## Sus scrofa SLC25A24 – Solute carrier family 25 member 24

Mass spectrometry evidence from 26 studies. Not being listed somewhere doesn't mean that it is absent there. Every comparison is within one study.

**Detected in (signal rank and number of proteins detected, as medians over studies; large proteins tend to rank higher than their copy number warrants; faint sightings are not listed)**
- anterior pituitary cells [rank 50 of 6400 (1 study)]
- distal colon [rank 240 of 3200 (1 study)]
- IPEC-J2 cells [rank 200 of 2000 (1 study)]
- pancreatic ductal organoids [rank 410 of 8300 (1 study)]
- IPEC-J2 cells (Sus scrofa with Salmonella enterica) [rank 220 of 2100 (1 study)]
- oocytes [rank 230 of 1700 (1 study)]
- cecum [rank 400 of 3500 (1 study)]
- ileum [rank 400 of 3300 (1 study)]
- lung [rank 460 of 2800 (2 studies, 170 to 760)]
- granulosa cells [rank 620 of 3700 (2 studies, 280 to 970)]
- jejunum [rank 700 of 3500 (1 study)]
- peripheral blood mononuclear cells [rank 650 of 2800 (1 study)]
- lung [rank 790 of 4200 (2 studies, 740 to 840)]
- duodenum [rank 870 of 3500 (1 study)]
- lung lower lobe [rank 910 of 3200 (1 study)]
- left atrium [rank 1200 of 5200 (1 study)]
- stomach pylorus [rank 950 of 3000 (1 study)]
- lung upper lobe [rank 980 of 2900 (1 study)]
- right atrium [rank 1400 of 5200 (1 study)]
- longissimus dorsi muscle [rank 1400 of 5100 (1 study)]
- kidney [rank 1100 of 3300 (1 study)]
- proximal colon [rank 1200 of 3500 (1 study)]
- airway leukocytes [rank 1000 of 2400 (1 study)]
- pituitary gland [rank 1700 of 6400 (1 study)]
- vocal fold [rank 860 of 1600 (1 study)]
- fermented sausage (Sus scrofa with Lactococcus lactis) [rank 1100 of 1900 (1 study)]
- breast [rank 1200 of 2200 (1 study)]
- caudate nucleus [rank 1800 of 5100 (1 study)]
- endometrium [rank 1900 of 5100 (1 study)]
- stomach fundus [rank 1300 of 2400 (1 study)]
- right ventricle [rank 2000 of 5000 (1 study)]
- left ventricle [rank 2200 of 5000 (1 study)]
- skeletal muscle [rank 2100 of 3000 (1 study)]
- liver [rank 3100 of 5600 (1 study)]
- pancreas [rank 3600 of 6500 (2 studies, 2900 to 4300)]

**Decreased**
- longissimus dorsi muscle of large-body Lijiang pigs | 6 months vs 0 months old, large-body Lijiang pigs | 1.6× (n=3)